PF3D7_1349600 (Uncharacterized protein) in Plasmodium falciparum

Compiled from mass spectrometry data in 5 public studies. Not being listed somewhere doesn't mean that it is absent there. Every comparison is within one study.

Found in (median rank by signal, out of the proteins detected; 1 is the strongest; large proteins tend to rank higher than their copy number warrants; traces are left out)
gametocytes; no. 760 of 3300 (2 studies, 520 to 1000)
cultured cells; no. 1700 of 3800 (2 studies, 1400 to 1900)
cultured cells (Plasmodium falciparum with Homo sapiens); no. 1400 of 2500 (1 study)
asexual blood stage (Plasmodium falciparum with Homo sapiens); no. 2100 of 5900 (1 study)

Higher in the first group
GID2 knockout vs wild type, in Plasmodium falciparum parasites in cultured human red blood cells, whole cell lysate: 1.6-fold (n=5)
GD1 knockout vs wild type, day 5, in Plasmodium falciparum gametocytes in cultured human red blood cells: 1.7-fold (n=5)